## PF3D7_1453300 (Yos1-like protein, putative), Plasmodium falciparum

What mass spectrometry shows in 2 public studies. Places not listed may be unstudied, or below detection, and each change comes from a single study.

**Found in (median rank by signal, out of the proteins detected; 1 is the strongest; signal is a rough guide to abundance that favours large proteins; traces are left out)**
• gametocytes  rank 2600 of 4700 (1 study)
• cultured cells  rank 2700 of 4200 (1 study)

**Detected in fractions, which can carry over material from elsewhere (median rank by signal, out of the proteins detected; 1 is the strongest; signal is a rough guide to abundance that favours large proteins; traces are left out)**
• gametocytes, 35-45% sucrose fraction  rank 270 of 1700 (1 study)
• gametocytes, 25-35% sucrose fraction  rank 270 of 1600 (1 study)
• gametocytes, 45-60% sucrose fraction  rank 420 of 1700 (1 study)